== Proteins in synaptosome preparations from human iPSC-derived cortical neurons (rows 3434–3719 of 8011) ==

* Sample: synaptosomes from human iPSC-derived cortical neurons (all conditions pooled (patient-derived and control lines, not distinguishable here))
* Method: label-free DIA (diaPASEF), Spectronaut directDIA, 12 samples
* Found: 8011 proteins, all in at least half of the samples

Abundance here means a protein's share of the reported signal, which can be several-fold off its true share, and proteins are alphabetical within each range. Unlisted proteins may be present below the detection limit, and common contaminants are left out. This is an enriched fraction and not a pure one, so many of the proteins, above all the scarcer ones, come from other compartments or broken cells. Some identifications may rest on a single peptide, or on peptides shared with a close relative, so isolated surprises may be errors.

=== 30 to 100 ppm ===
* ABCB8 Mitochondrial potassium channel ATP-binding subunit | known location: mitochondrion
* ABCF1 ATP-binding cassette sub-family F member 1 | known location: cytoplasm and nucleus
* ABCF2 ATP-binding cassette sub-family F member 2
* ABR Active breakpoint cluster region-related protein | known location: cell projection and dendritic spine
* ACBD3 Golgi resident protein GCP60 | known location: Golgi and mitochondrion
* ACYP2 Acylphosphatase-2
* ADAM10 Disintegrin and metalloproteinase domain-containing protein 10 | known location: cell membrane and Golgi
* ADAM17 Disintegrin and metalloproteinase domain-containing protein 17 | known location: cell membrane
* ADAM9 Disintegrin and metalloproteinase domain-containing protein 9 | known location: cell membrane and secreted
* AGPAT4 1-acyl-sn-glycerol-3-phosphate acyltransferase delta | known location: endoplasmic reticulum
* AKT3 RAC-gamma serine/threonine-protein kinase | known location: nucleus and cytoplasm
* ALG2 Alpha-1,3/1,6-mannosyltransferase ALG2 | known location: endoplasmic reticulum
* ANKRD13D Ankyrin repeat domain-containing protein 13D | known location: cell membrane and late endosome
* APOOL MICOS complex subunit MIC27 | known location: mitochondrion
* ARFIP1 Arfaptin-1 | known location: Golgi
* ARFRP1 ADP-ribosylation factor-related protein 1 | known location: Golgi
* ARHGAP39 Rho GTPase-activating protein 39 | known location: nucleus
* ARL15 ADP-ribosylation factor-like protein 15
* ASAP3 Arf-GAP with SH3 domain, ANK repeat and PH domain-containing protein 3 | known location: cytoplasm
* ATPAF2 ATP synthase mitochondrial F1 complex assembly factor 2 | known location: mitochondrion
* AUH Methylglutaconyl-CoA hydratase, mitochondrial | known location: mitochondrion
* AVL9 Late secretory pathway protein AVL9 homolog | known location: recycling endosome and membrane
* BCAR1 Breast cancer anti-estrogen resistance protein 1 | known location: cell junction and focal adhesion
* BLOC1S1 Biogenesis of lysosome-related organelles complex 1 subunit 1 | known location: mitochondrion and cytoplasm
* BNIP1 Vesicle transport protein SEC20 | known location: endoplasmic reticulum and mitochondrion
* BORCS5 BLOC-1-related complex subunit 5 | known location: lysosome
* BPNT2 Golgi-resident adenosine 3',5'-bisphosphate 3'-phosphatase | known location: Golgi
* BROX BRO1 domain-containing protein BROX | known location: nucleus
* CACNA2D2 Voltage-dependent calcium channel subunit alpha-2/delta-2 | known location: membrane
* CBX1 Chromobox protein homolog 1 | known location: nucleus
* CCDC90B Coiled-coil domain-containing protein 90B, mitochondrial | known location: mitochondrion
* CCDC93 Coiled-coil domain-containing protein 93 | known location: early endosome
* CCNY Cyclin-Y | known location: cell membrane and nucleus
* CD2BP2 CD2 antigen cytoplasmic tail-binding protein 2 | known location: cytoplasm and nucleus
* CD82 CD82 antigen | known location: cell membrane and cytoplasmic vesicle
* CDC34 Ubiquitin-conjugating enzyme E2 R1 | known location: cytoplasm and nucleus
* CDC42BPA Serine/threonine-protein kinase MRCK alpha | known location: cytoplasm and cell projection
* CDC5L Cell division cycle 5-like protein | known location: nucleus and cytoplasm
* CEP97 Centrosomal protein of 97 kDa | known location: cytoplasm and cytoskeleton
* CERS1 Ceramide synthase 1 | known location: endoplasmic reticulum
* CES2 Cocaine esterase | known location: endoplasmic reticulum
* CFAP97 Cilia- and flagella-associated protein 97
* CHEK1 Serine/threonine-protein kinase Chk1 | known location: nucleus and chromosome
* CIAPIN1 Anamorsin | known location: cytoplasm and nucleus
* CLCC1 Chloride channel CLIC-like protein 1 | known location: endoplasmic reticulum
* CLIC6 Chloride intracellular channel protein 6 | known location: cytoplasm and cell membrane
* CNIH2 Protein cornichon homolog 2 | known location: endoplasmic reticulum and postsynaptic cell membrane
* CNOT11 CCR4-NOT transcription complex subunit 11 | known location: cytoplasm and nucleus
* CPT1C Palmitoyl thioesterase CPT1C | known location: cell projection and dendrite
* CRTC3 CREB-regulated transcription coactivator 3 | known location: nucleus and cytoplasm
* CSK Tyrosine-protein kinase CSK | known location: cytoplasm and cell membrane
* CSNK2A2 Casein kinase II subunit alpha' | known location: nucleus and cytoplasm
* CUL2 Cullin-2 | known location: nucleus
* CYTH1 Cytohesin-1 | known location: cell membrane and cytoplasm
* DACT3 Dapper homolog 3
* DAP Death-associated protein 1
* DCTPP1 dCTP pyrophosphatase 1 | known location: mitochondrion and nucleus
* DCUN1D3 DCN1-like protein 3 | known location: cell membrane and cytoplasm
* DDX24 ATP-dependent RNA helicase DDX24 | known location: cytoplasm and nucleus
* DENND10 DENN domain-containing protein 10 | known location: late endosome
* DIRAS1 GTP-binding protein Di-Ras1 | known location: cell membrane
* DIS3 Exosome complex exonuclease RRP44 | known location: cytoplasm and nucleus
* DNAJB14 DnaJ homolog subfamily B member 14 | known location: endoplasmic reticulum and nucleus
* DPF2 Zinc finger protein ubi-d4 | known location: nucleus and cytoplasm
* DUSP12 Dual specificity protein phosphatase 12 | known location: nucleus and cytoplasm
* EEFSEC Selenocysteine-specific elongation factor | known location: cytoplasm and nucleus
* EHBP1 EH domain-binding protein 1 | known location: cytoplasm and membrane
* EI24 Etoposide-induced protein 2.4 homolog | known location: nucleus and cytoplasm
* EIF1 Eukaryotic translation initiation factor 1 | known location: cytoplasm
* EIF4E2 Eukaryotic translation initiation factor 4E type 2 | known location: cytoplasm and p-body
* ELP1 Elongator complex protein 1 | known location: cytoplasm and nucleus
* ELP3 Elongator complex protein 3 | known location: cytoplasm and nucleus
* EMC3 ER membrane protein complex subunit 3 | known location: endoplasmic reticulum
* ENDOD1 Endonuclease domain-containing 1 protein | known location: secreted
* EPHA2 Ephrin type-A receptor 2 | known location: cell membrane and cell projection
* ERC2 ERC protein 2 | known location: cytoplasm and synapse
* ESYT2 Extended synaptotagmin-2 | known location: cell membrane and endoplasmic reticulum
* ETFDH Electron transfer flavoprotein-ubiquinone oxidoreductase, mitochondrial | known location: mitochondrion
* EVI5L EVI5-like protein
* EXOSC5 Exosome complex component RRP46 | known location: nucleus and nucleolus
* EXOSC9 Exosome complex component RRP45 | known location: cytoplasm and nucleus
* FAM13A Protein FAM13A
* FBXO45 F-box/SPRY domain-containing protein 1 | known location: secreted and postsynaptic cell membrane
* FNBP1 Formin-binding protein 1 | known location: cytoplasm and cytoskeleton
* FOXO3 Forkhead box protein O3 | known location: cytoplasm and cytosol
* FTL Ferritin light chain | known location: cytoplasmic vesicle and autophagosome
* GAB2 GRB2-associated-binding protein 2 | known location: cytoplasm and cell membrane
* GATAD2B Transcriptional repressor p66-beta | known location: nucleus and chromosome
* GEMIN8 Gem-associated protein 8 | known location: nucleus and gem
* GFOD1 Glucose-fructose oxidoreductase domain-containing protein 1 | known location: secreted
* GNE Bifunctional UDP-N-acetylglucosamine 2-epimerase/N-acetylmannosamine kinase | known location: cytoplasm and cytosol
* GNPDA2 Glucosamine-6-phosphate deaminase 2 | known location: cytoplasm
* GOLIM4 Golgi integral membrane protein 4 | known location: Golgi and endosome membrane
* GPR107 Protein GPR107 | known location: cell membrane and Golgi
* GRID2 Glutamate receptor ionotropic, delta-2 | known location: postsynaptic cell membrane
* GTF2B Transcription initiation factor IIB | known location: nucleus and chromosome
* GTF2F2 General transcription factor IIF subunit 2 | known location: nucleus
* HABP4 Intracellular hyaluronan-binding protein 4 | known location: nucleus and cytoplasm
* HDHD3 Haloacid dehalogenase-like hydrolase domain-containing protein 3
* HGSNAT Heparan-alpha-glucosaminide N-acetyltransferase | known location: lysosome
* HOOK2 Protein Hook homolog 2 | known location: cytoplasm and cytoskeleton
* HPCAL4 Hippocalcin-like protein 4
* HSPA12A Heat shock 70 kDa protein 12A | known location: cytoplasm and nucleus
* HUNK Hormonally up-regulated neu tumor-associated kinase
* IAH1 Isoamyl acetate-hydrolyzing esterase 1 homolog
* IFT74 Intraflagellar transport protein 74 homolog | known location: cell projection and cilium
* IGFBPL1 Insulin-like growth factor-binding protein-like 1 | known location: secreted
* IL17RD Interleukin-17 receptor D | known location: Golgi and cell membrane
* ILKAP Integrin-linked kinase-associated serine/threonine phosphatase 2C | known location: cytoplasm
* ISOC2 Isochorismatase domain-containing protein 2 | known location: cytoplasm and nucleus
* ITGAV Integrin alpha-V | known location: cell membrane and cell junction
* ITM2C Integral membrane protein 2C | known location: lysosome and cell membrane
* KCMF1 E3 ubiquitin-protein ligase KCMF1 | known location: cytoplasm and late endosome
* KHDRBS2 KH domain-containing, RNA-binding, signal transduction-associated protein 2 | known location: nucleus
* KHDRBS3 KH domain-containing, RNA-binding, signal transduction-associated protein 3 | known location: nucleus
* KIAA0930 Uncharacterized protein KIAA0930
* KRR1 KRR1 small subunit processome component homolog | known location: nucleus and nucleolus
* KYAT1 Kynurenine--oxoglutarate transaminase 1 | known location: cytoplasm and cytosol
* LAMTOR1 Ragulator complex protein LAMTOR1 | known location: lysosome and late endosome membrane
* LARP4 La-related protein 4 | known location: cytoplasm and stress granule
* LIMD2 LIM domain-containing protein 2 | known location: cytoplasm and nucleus
* LMBRD1 Lysosomal cobalamin transport escort protein LMBD1 | known location: endoplasmic reticulum and lysosome
* LRP8 Low-density lipoprotein receptor-related protein 8 | known location: cell membrane and secreted
* LRSAM1 E3 ubiquitin-protein ligase LRSAM1 | known location: cytoplasm
* LSM12 Protein LSM12 | known location: cytoplasm
* LTBP3 Latent-transforming growth factor beta-binding protein 3 | known location: secreted and extracellular space
* LTBP4 Latent-transforming growth factor beta-binding protein 4 | known location: secreted and extracellular space
* LYN Tyrosine-protein kinase Lyn | known location: cell membrane and nucleus
* LYPLAL1 Lysophospholipase-like protein 1 | known location: cytoplasm and cytosol
* LYRM4 LYR motif-containing protein 4 | known location: mitochondrion and nucleus
* MACROD2 ADP-ribose glycohydrolase MACROD2 | known location: nucleus
* MAGI3 Membrane-associated guanylate kinase, WW and PDZ domain-containing protein 3 | known location: cell membrane and cell junction
* MCAM Cell surface glycoprotein MUC18 | known location: membrane
* MDP1 Magnesium-dependent phosphatase 1
* METTL2A tRNA N(3)-cytidine methyltransferase METTL2A | known location: cytoplasm
* METTL2B tRNA N(3)-cytidine methyltransferase METTL2B | known location: cytoplasm
* MINDY3 Ubiquitin carboxyl-terminal hydrolase MINDY-3 | known location: nucleus
* MINK1 Misshapen-like kinase 1 | known location: cytoplasm and postsynaptic density
* MIOS GATOR2 complex protein MIOS | known location: lysosome
* MKRN2 E3 ubiquitin-protein ligase makorin-2 | known location: cytoplasm and nucleus
* MOSPD2 Motile sperm domain-containing protein 2 | known location: endoplasmic reticulum
* MRPL16 Large ribosomal subunit protein uL16m | known location: mitochondrion
* MRPL27 Large ribosomal subunit protein bL27m | known location: mitochondrion
* MT-ND2 NADH-ubiquinone oxidoreductase chain 2 | known location: mitochondrion
* MTA1 Metastasis-associated protein MTA1 | known location: nucleus and cytoplasm
* MTAP S-methyl-5'-thioadenosine phosphorylase | known location: cytoplasm and nucleus
* MTOR Serine/threonine-protein kinase mTOR | known location: lysosome and endoplasmic reticulum
* MYADM Myeloid-associated differentiation marker | known location: membrane
* MZT2B Mitotic-spindle organizing protein 2B | known location: cytoplasm and cytoskeleton
* NAA30 N-alpha-acetyltransferase 30 | known location: cytoplasm and nucleus
* NAB2 NGFI-A-binding protein 2 | known location: nucleus
* NAV3 Neuron navigator 3 | known location: nucleus
* NCBP1 Nuclear cap-binding protein subunit 1 | known location: nucleus and cytoplasm
* NCBP2 Nuclear cap-binding protein subunit 2 | known location: nucleus and cytoplasm
* NCBP3 Nuclear cap-binding protein subunit 3 | known location: nucleus and cytoplasm
* NDN Necdin | known location: perikaryon and nucleus
* NDUFB4 NADH dehydrogenase [ubiquinone] 1 beta subcomplex subunit 4 | known location: mitochondrion
* NFS1 Cysteine desulfurase | known location: mitochondrion and cytoplasm
* NISCH Nischarin | known location: cell membrane and cytoplasm
* NOC2L Nucleolar complex protein 2 homolog | known location: nucleus and nucleoplasm
* NOP9 Nucleolar protein 9
* NPM3 Nucleoplasmin-3 | known location: nucleus and nucleolus
* NUDT1 Oxidized purine nucleoside triphosphate hydrolase | known location: cytoplasm and cytosol
* NUP85 Nuclear pore complex protein Nup85 | known location: nucleus and nuclear pore complex
* OARD1 ADP-ribose glycohydrolase OARD1 | known location: nucleus and nucleoplasm
* OLFM2 Noelin-2 | known location: secreted and synapse
* PAAF1 Proteasomal ATPase-associated factor 1
* PACS2 Phosphofurin acidic cluster sorting protein 2 | known location: endoplasmic reticulum and mitochondrion
* PAF1 RNA polymerase II-associated factor 1 homolog | known location: nucleus
* PAM16 Mitochondrial import inner membrane translocase subunit TIM16 | known location: mitochondrion
* PCDHB2 Protocadherin beta-2 | known location: cell membrane
* PCK2 Phosphoenolpyruvate carboxykinase [GTP], mitochondrial | known location: mitochondrion
* PCM1 Pericentriolar material 1 protein | known location: cytoplasm and cytoskeleton
* PDIA5 Protein disulfide-isomerase A5 | known location: endoplasmic reticulum
* PHF23 PHD finger protein 23 | known location: nucleus and cytoplasm
* PNKP Bifunctional polynucleotide phosphatase/kinase | known location: nucleus and chromosome
* PNP Purine nucleoside phosphorylase | known location: cytoplasm
* PNPT1 Polyribonucleotide nucleotidyltransferase 1, mitochondrial | known location: cytoplasm and mitochondrion
* PPCS Phosphopantothenate--cysteine ligase
* PRKAB1 5'-AMP-activated protein kinase subunit beta-1
* PRKAB2 5'-AMP-activated protein kinase subunit beta-2
* PRKRIP1 PRKR-interacting protein 1 | known location: nucleus and nucleolus
* PRPF39 Pre-mRNA-processing factor 39 | known location: nucleus
* PRRC2B Protein PRRC2B
* PSMD14 26S proteasome non-ATPase regulatory subunit 14
* PTGES2 Prostaglandin E synthase 2 | known location: Golgi and cytoplasm
* PTPRM Receptor-type tyrosine-protein phosphatase mu | known location: cell membrane
* PYCR3 Pyrroline-5-carboxylate reductase 3 | known location: cytoplasm
* Q6ZSR9 Uncharacterized protein FLJ45252
* RAB11FIP5 Rab11 family-interacting protein 5 | known location: cytoplasm and recycling endosome membrane
* RAB3D Ras-related protein Rab-3D | known location: cell membrane
* RAMAC RNA guanine-N7 methyltransferase activating subunit | known location: nucleus
* RAP2B Ras-related protein Rap-2b | known location: recycling endosome membrane
* RAPGEF4 Rap guanine nucleotide exchange factor 4 | known location: cytoplasm and membrane
* RDH13 Retinol dehydrogenase 13 | known location: mitochondrion
* RETSAT All-trans-retinol 13,14-reductase | known location: endoplasmic reticulum
* RFC3 Replication factor C subunit 3 | known location: nucleus
* RIMS3 Regulating synaptic membrane exocytosis protein 3 | known location: synapse
* RND3 Rho-related GTP-binding protein RhoE | known location: Golgi
* RNF170 E3 ubiquitin-protein ligase RNF170 | known location: endoplasmic reticulum
* RPA2 Replication protein A 32 kDa subunit | known location: nucleus and pml body
* RRP9 U3 small nucleolar RNA-interacting protein 2 | known location: nucleus and nucleolus
* RTL8A Retrotransposon Gag-like protein 8A
* RTN4RL2 Reticulon-4 receptor-like 2 | known location: cell membrane and membrane raft
* SAMD4B Protein Smaug homolog 2 | known location: cytoplasm and nucleus
* SAP18 Histone deacetylase complex subunit SAP18 | known location: nucleus and cytoplasm
* SCYL1 N-terminal kinase-like protein | known location: cytoplasm and cytoskeleton
* SEC61A2 Protein transport protein Sec61 subunit alpha isoform 2 | known location: endoplasmic reticulum
* SEMA6A Semaphorin-6A | known location: cell membrane
* SEMA7A Semaphorin-7A | known location: cell membrane
* SFT2D3 Vesicle transport protein SFT2C | known location: membrane
* SH2B1 SH2B adapter protein 1 | known location: cytoplasm and membrane
* SH3KBP1 SH3 domain-containing kinase-binding protein 1 | known location: cytoplasm and cytoskeleton
* SHANK1 SH3 and multiple ankyrin repeat domains protein 1 | known location: cytoplasm and postsynaptic density
* SHROOM2 Protein Shroom2 | known location: apical cell membrane and cell junction
* SKP1 S-phase kinase-associated protein 1
* SLC25A10 Mitochondrial dicarboxylate carrier | known location: mitochondrion
* SLC25A36 Solute carrier family 25 member 36 | known location: mitochondrion
* SLC27A4 Long-chain fatty acid transport protein 4 | known location: endoplasmic reticulum
* SLC30A1 Proton-coupled zinc antiporter SLC30A1 | known location: cell membrane and basolateral cell membrane
* SLC35E2B Solute carrier family 35 member E2B | known location: membrane
* SLC39A6 Zinc transporter ZIP6 | known location: cell membrane and cell projection
* SLC44A5 Choline transporter-like protein 5 | known location: cell membrane
* SLC4A10 Sodium-driven chloride bicarbonate exchanger | known location: basolateral cell membrane and apical cell membrane
* SLC4A4 Electrogenic sodium bicarbonate cotransporter 1 | known location: basolateral cell membrane and cell membrane
* SLC4A8 Electroneutral sodium bicarbonate exchanger 1 | known location: apical cell membrane and basolateral cell membrane
* SLC6A11 Sodium- and chloride-dependent GABA transporter 3 | known location: cell membrane
* SLC6A17 Sodium-dependent neutral amino acid transporter SLC6A17 | known location: cytoplasmic vesicle and secretory vesicle
* SLC9A6 Sodium/hydrogen exchanger 6 | known location: endosome membrane and recycling endosome membrane
* SLITRK5 SLIT and NTRK-like protein 5 | known location: membrane
* SLK STE20-like serine/threonine-protein kinase | known location: cytoplasm
* SMG8 Nonsense-mediated mRNA decay factor SMG8
* SNRNP40 U5 small nuclear ribonucleoprotein 40 kDa protein | known location: nucleus
* SNRPE Small nuclear ribonucleoprotein E | known location: cytoplasm and cytosol
* SNTB1 Beta-1-syntrophin | known location: cell membrane and sarcolemma
* SNX15 Sorting nexin-15 | known location: cytoplasm and membrane
* SNX17 Sorting nexin-17 | known location: cytoplasm and early endosome
* SNX9 Sorting nexin-9 | known location: cytoplasmic vesicle membrane and cell membrane
* SPATS2L SPATS2-like protein | known location: cytoplasm and nucleus
* SPINT2 Kunitz-type protease inhibitor 2 | known location: cell membrane and cytoplasm
* SRPK1 SRSF protein kinase 1 | known location: cytoplasm and nucleus
* STAT3 Signal transducer and activator of transcription 3 | known location: cytoplasm and nucleus
* STRBP Spermatid perinuclear RNA-binding protein | known location: cytoplasm
* SUPT4H1 Transcription elongation factor SPT4 | known location: nucleus
* SVBP Small vasohibin-binding protein | known location: cytoplasm and secreted
* SYT5 Synaptotagmin-5 | known location: cytoplasmic vesicle and secretory vesicle
* TAB1 TGF-beta-activated kinase 1 and MAP3K7-binding protein 1 | known location: cytoplasm and cytosol
* TAB2 TGF-beta-activated kinase 1 and MAP3K7-binding protein 2 | known location: membrane and endosome membrane
* TBC1D4 TBC1 domain family member 4 | known location: cytoplasm
* TBCEL Tubulin-specific chaperone cofactor E-like protein | known location: cytoplasm and cytoskeleton
* TBR1 T-box brain protein 1 | known location: nucleus
* TCEAL2 Transcription elongation factor A protein-like 2 | known location: nucleus
* TCEAL4 Transcription elongation factor A protein-like 4 | known location: nucleus
* TCF25 Ribosome quality control complex subunit TCF25 | known location: nucleus and cytoplasm
* THOC5 THO complex subunit 5 | known location: nucleus and cytoplasm
* THOP1 Thimet oligopeptidase | known location: cytoplasm
* TIGAR Fructose-2,6-bisphosphatase TIGAR | known location: cytoplasm and nucleus
* TJP2 Tight junction protein 2 | known location: cell junction and adherens junction
* TMA16 Translation machinery-associated protein 16 | known location: nucleus
* TMEM126A Transmembrane protein 126A | known location: mitochondrion
* TMEM245 Transmembrane protein 245 | known location: membrane
* TMEM94 Transmembrane protein 94 | known location: endoplasmic reticulum
* TMEM9B Transmembrane protein 9B | known location: lysosome and early endosome membrane
* TOX3 TOX high mobility group box family member 3 | known location: nucleus
* TP53I3 Quinone oxidoreductase PIG3
* TP53RK EKC/KEOPS complex subunit TP53RK | known location: cytoplasm and nucleus
* TRAF4 TNF receptor-associated factor 4 | known location: cytoplasm and nucleus
* TRIM36 E3 ubiquitin-protein ligase TRIM36 | known location: cytoplasm and cytoplasmic vesicle
* TTC7B Tetratricopeptide repeat protein 7B | known location: cytoplasm and cytosol
* TUBGCP3 Gamma-tubulin complex component 3 | known location: cytoplasm and cytoskeleton
* UBE2E1 Ubiquitin-conjugating enzyme E2 E1 | known location: nucleus
* UBE2H Ubiquitin-conjugating enzyme E2 H
* UBE2O (E3-independent) E2 ubiquitin-conjugating enzyme | known location: cytoplasm and nucleus
* UFL1 E3 UFM1-protein ligase 1 | known location: endoplasmic reticulum and cytoplasm
* UFSP2 Ufm1-specific protease 2 | known location: endoplasmic reticulum and cytoplasm
* UNC13A Protein unc-13 homolog A | known location: cytoplasm and cell membrane
* UPF2 Regulator of nonsense transcripts 2 | known location: cytoplasm and perinuclear region
* USP13 Ubiquitin carboxyl-terminal hydrolase 13 | known location: cytoplasm
* VMA12 Vacuolar ATPase assembly protein VMA12 | known location: cytoplasmic vesicle and copi-coated vesicle membrane
* VPS50 Syndetin | known location: recycling endosome and membrane
* VPS8 Vacuolar protein sorting-associated protein 8 homolog | known location: early endosome
* WIPI2 WD repeat domain phosphoinositide-interacting protein 2 | known location: preautophagosomal structure membrane
* WNK2 Serine/threonine-protein kinase WNK2 | known location: cytoplasm and cell membrane
* WTAP Pre-mRNA-splicing regulator WTAP | known location: nucleus and nucleoplasm
* YY1 Transcriptional repressor protein YY1 | known location: nucleus
* ZC3HAV1 Zinc finger CCCH-type antiviral protein 1 | known location: cytoplasm and nucleus